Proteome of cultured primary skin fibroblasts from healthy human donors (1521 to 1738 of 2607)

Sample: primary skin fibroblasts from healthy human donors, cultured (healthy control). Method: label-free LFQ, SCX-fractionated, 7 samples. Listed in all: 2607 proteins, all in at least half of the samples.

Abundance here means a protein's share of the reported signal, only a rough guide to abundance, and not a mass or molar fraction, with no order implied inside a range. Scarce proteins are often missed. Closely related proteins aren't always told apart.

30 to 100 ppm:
ABR (Active breakpoint cluster region-related protein); ABRAXAS2 (BRISC complex subunit Abraxas 2); ADA (Adenosine deaminase); ADPGK (ADP-dependent glucokinase); AFG3L2 (Mitochondrial inner membrane m-AAA protease component AFG3L2); AHCYL2 (Adenosylhomocysteinase 3); AK3 (GTP:AMP phosphotransferase AK3, mitochondrial); AMPH (Amphiphysin); ANO10 (Anoctamin-10); APOOL (MICOS complex subunit MIC27); ARHGEF10 (Rho guanine nucleotide exchange factor 10); ARMCX2 (Armadillo repeat-containing X-linked protein 2); ARMT1 (Damage-control phosphatase ARMT1); ARSA (Arylsulfatase A); ATG7 (Ubiquitin-like modifier-activating enzyme ATG7); ATL1 (Atlastin-1); ATP13A1 (Endoplasmic reticulum transmembrane helix translocase); ATP6AP1 (V-type proton ATPase subunit S1); ATP6V0D1 (V-type proton ATPase subunit d 1); ATP6V1D (V-type proton ATPase subunit D); ATP6V1E1 (V-type proton ATPase subunit E 1); BET1 (BET1 homolog); BICC1 (Protein bicaudal C homolog 1); BIRC6 (Dual E2 ubiquitin-conjugating enzyme/E3 ubiquitin-protein ligase BIRC6); BPNT2 (Golgi-resident adenosine 3',5'-bisphosphate 3'-phosphatase); CCDC6 (Coiled-coil domain-containing protein 6); CD2AP (CD2-associated protein); CDC42EP3 (Cdc42 effector protein 3); CDH11 (Cadherin-11).
CIAPIN1 (Anamorsin); CLASP1 (CLIP-associating protein 1); CLPTM1 (Putative lipid scramblase CLPTM1); CNOT7 (CCR4-NOT transcription complex subunit 7); CNPY2 (Protein canopy homolog 2); CNTNAP1 (Contactin-associated protein 1); COASY (Bifunctional coenzyme A synthase); COG5 (Conserved oligomeric Golgi complex subunit 5); COL7A1 (Collagen alpha-1(VII) chain); COPG2 (Coatomer subunit gamma-2); COPS8 (COP9 signalosome complex subunit 8); CPD (Carboxypeptidase D); CRYZL1 (Quinone oxidoreductase-like protein 1); CSPG4 (Chondroitin sulfate proteoglycan 4); CTSA (Lysosomal protective protein); CUL4A (Cullin-4A); DAPK3 (Death-associated protein kinase 3); DDRGK1 (DDRGK domain-containing protein 1); DDX42 (ATP-dependent RNA helicase DDX42); DDX46 (Probable ATP-dependent RNA helicase DDX46); DENND10/DENND10P1 (DENN domain-containing protein 10); DHX29 (ATP-dependent RNA helicase DHX29); DLG5 (Disks large homolog 5); DNAJB2 (DnaJ homolog subfamily B member 2); DNAJC10 (DnaJ homolog subfamily C member 10); DNAJC8 (DnaJ homolog subfamily C member 8); DPP9 (Dipeptidyl peptidase 9); DYNLRB1/DYNLRB2 (Dynein light chain roadblock-type 1); ECE1 (Endothelin-converting enzyme 1).
EFTUD2 (116 kDa U5 small nuclear ribonucleoprotein component); EIF1 (Eukaryotic translation initiation factor 1); EIF2AK4 (eIF-2-alpha kinase GCN2); EIF2B3 (Translation initiation factor eIF2B subunit gamma); EIF2D (Eukaryotic translation initiation factor 2D); ELP1 (Elongator complex protein 1); EML2 (Echinoderm microtubule-associated protein-like 2); EML3 (Echinoderm microtubule-associated protein-like 3); EXOC8 (Exocyst complex component 8); FAF1 (FAS-associated factor 1); FAM98A (Protein FAM98A); FARP1 (FERM, ARHGEF and pleckstrin domain-containing protein 1); FBLN1 (Fibulin-1); FDPS (Farnesyl pyrophosphate synthase); FDXR (NADPH:adrenodoxin oxidoreductase, mitochondrial); FHOD1 (FH1/FH2 domain-containing protein 1); FN3KRP (Ketosamine-3-kinase); GAK (Cyclin-G-associated kinase); GEMIN5 (Gem-associated protein 5); GFM1 (Elongation factor G, mitochondrial); GIGYF2 (GRB10-interacting GYF protein 2); GIPC1 (PDZ domain-containing protein GIPC1); GIT2 (ARF GTPase-activating protein GIT2); GOLGA4 (Golgin subfamily A member 4); GPHN (Gephyrin); GRAMD2B (GRAM domain-containing protein 2B); GSK3B (Glycogen synthase kinase-3 beta); GTPBP1 (GTP-binding protein 1); GUK1 (Guanylate kinase).
HADH (Hydroxyacyl-coenzyme A dehydrogenase, mitochondrial); HCFC1 (Host cell factor 1); HK2 (Hexokinase-2); HMGN1 (Non-histone chromosomal protein HMG-14); HNRNPL (Heterogeneous nuclear ribonucleoprotein L); HNRNPLL (Heterogeneous nuclear ribonucleoprotein L-like); HNRNPR (Heterogeneous nuclear ribonucleoprotein R); HSPA14 (Heat shock 70 kDa protein 14); HTRA2 (Serine protease HTRA2, mitochondrial); IDE (Insulin-degrading enzyme); IDH3B (Isocitrate dehydrogenase [NAD] subunit beta, mitochondrial); IQGAP3 (Ras GTPase-activating-like protein IQGAP3); LARP1 (La-related protein 1); LARP4B (La-related protein 4B); LIN7C/LIN7A (Protein lin-7 homolog C); LIPA (Lysosomal acid lipase/cholesteryl ester hydrolase); LPCAT1 (Lysophosphatidylcholine acyltransferase 1); LSM8 (U6 snRNA-associated Sm-like protein LSm8); LUC7L3 (Luc7-like protein 3); LUZP1 (Leucine zipper protein 1); MAN2C1 (Alpha-mannosidase 2C1); MARCKSL1 (MARCKS-related protein); ME2 (NAD-dependent malic enzyme, mitochondrial); MMUT (Methylmalonyl-CoA mutase, mitochondrial); MPI (Mannose-6-phosphate isomerase); MPRIP (Myosin phosphatase Rho-interacting protein); MRPS31 (Small ribosomal subunit protein mS31); MXRA8 (Matrix remodeling-associated protein 8); MYO18A (Unconventional myosin-XVIIIa).
MYO9B (Unconventional myosin-IXb); NAGLU (Alpha-N-acetylglucosaminidase); NAV1 (Neuron navigator 1); NDUFS4 (NADH dehydrogenase [ubiquinone] iron-sulfur protein 4, mitochondrial); NDUFV2 (NADH dehydrogenase [ubiquinone] flavoprotein 2, mitochondrial); NECTIN2 (Nectin-2); NENF (Neudesin); NEU1 (Sialidase-1); NHLRC2 (NHL repeat-containing protein 2); NUMBL (Numb-like protein); NUP155 (Nuclear pore complex protein Nup155); PANK4 (4'-phosphopantetheine phosphatase); PCCB (Propionyl-CoA carboxylase beta chain, mitochondrial); PDE12 (2',5'-phosphodiesterase 12); PHLDA3 (Pleckstrin homology-like domain family A member 3); PIK3C3 (Phosphatidylinositol 3-kinase catalytic subunit type 3); PML (Protein PML); PMPCB (Mitochondrial-processing peptidase subunit beta); PNPT1 (Polyribonucleotide nucleotidyltransferase 1, mitochondrial); POGLUT3 (Protein O-glucosyltransferase 3); PPL (Periplakin); PPM1A (Protein phosphatase 1A); PPP3CA (Protein phosphatase 3 catalytic subunit alpha); PPP4R1 (Serine/threonine-protein phosphatase 4 regulatory subunit 1); PRPF19 (Pre-mRNA-processing factor 19); PRPS2 (Ribose-phosphate pyrophosphokinase 2); PSMB10 (Proteasome subunit beta type-10); PVR (Poliovirus receptor); PWP1 (Periodic tryptophan protein 1 homolog).
Q6ZSR9 (Uncharacterized protein FLJ45252); RAB11B (Ras-related protein Rab-11B); RAB12 (Ras-related protein Rab-12); RAB34 (Ras-related protein Rab-34); RABEP1 (Rab GTPase-binding effector protein 1); RALGPS2 (Ras-specific guanine nucleotide-releasing factor RalGPS2); RAPH1 (Ras-associated and pleckstrin homology domains-containing protein 1); RBMX/RBMXL1 (RNA-binding motif protein, X chromosome); RCC2 (Protein RCC2); RDH14 (Retinol dehydrogenase 14); RHOG (Rho-related GTP-binding protein RhoG); RNF214 (RING finger protein 214); RPAP3 (RNA polymerase II-associated protein 3); RPS6KA3 (Ribosomal protein S6 kinase alpha-3); RRAGC (Ras-related GTP-binding protein C); RRM1 (Ribonucleoside-diphosphate reductase large subunit); RTRAF (RNA transcription, translation and transport factor protein); SCAMP3 (Secretory carrier-associated membrane protein 3); SCFD2 (Sec1 family domain-containing protein 2); SCRN2 (Secernin-2); SEC24B (Protein transport protein Sec24B); SEPTIN10 (Septin-10); SF1 (Splicing factor 1); SF3B2 (Splicing factor 3B subunit 2); SH2D4A (SH2 domain-containing protein 4A); SKIC3 (Superkiller complex protein 3); SLAIN2 (SLAIN motif-containing protein 2); SLC27A1 (Long-chain fatty acid transport protein 1); SLC39A7 (Zinc transporter SLC39A7).
SNTB2 (Beta-2-syntrophin); SRGAP1 (SLIT-ROBO Rho GTPase-activating protein 1); SRRM2 (Serine/arginine repetitive matrix protein 2); SRRT (Serrate RNA effector molecule homolog); STAM (Signal transducing adapter molecule 1); STK10 (Serine/threonine-protein kinase 10); STX4 (Syntaxin-4); SUPT16H (FACT complex subunit SPT16); SUPT5H (Transcription elongation factor SPT5); TAOK1 (Serine/threonine-protein kinase TAO1); TBC1D15 (TBC1 domain family member 15); TBC1D23 (TBC1 domain family member 23); THBS2 (Thrombospondin-2); TIGAR (Fructose-2,6-bisphosphatase TIGAR); TKFC (Triokinase/FMN cyclase); TMED4 (Transmembrane emp24 domain-containing protein 4); TMF1 (TATA element modulatory factor); TMPO (Lamina-associated polypeptide 2, isoforms beta/gamma); TNPO2 (Transportin-2); TOMM34 (Mitochondrial import receptor subunit TOM34); TPMT (Thiopurine S-methyltransferase); TPR (Nucleoprotein TPR); TRIO (Triple functional domain protein); TRIP10 (Cdc42-interacting protein 4); TSG101 (Tumor susceptibility gene 101 protein); TTC1 (Tetratricopeptide repeat protein 1); TYMP (Thymidine phosphorylase); UACA (Uveal autoantigen with coiled-coil domains and ankyrin repeats); UBE2O ((E3-independent) E2 ubiquitin-conjugating enzyme).
UBE3A (Ubiquitin-protein ligase E3A); UBXN7 (UBX domain-containing protein 7); UCHL3 (Ubiquitin carboxyl-terminal hydrolase isozyme L3); UMPS (Uridine 5'-monophosphate synthase); USP7 (Ubiquitin carboxyl-terminal hydrolase 7); VAMP7 (Vesicle-associated membrane protein 7); VAPB (Vesicle-associated membrane protein-associated protein B/C); VPS26C (Vacuolar protein sorting-associated protein 26C); VPS36 (Vacuolar protein-sorting-associated protein 36); WASHC2A (WASH complex subunit 2A); WASHC5 (WASH complex subunit 5); XPO7 (Exportin-7); YAP1 (Transcriptional coactivator YAP1); ZC3H18 (Zinc finger CCCH domain-containing protein 18); ZMPSTE24 (CAAX prenyl protease 1 homolog).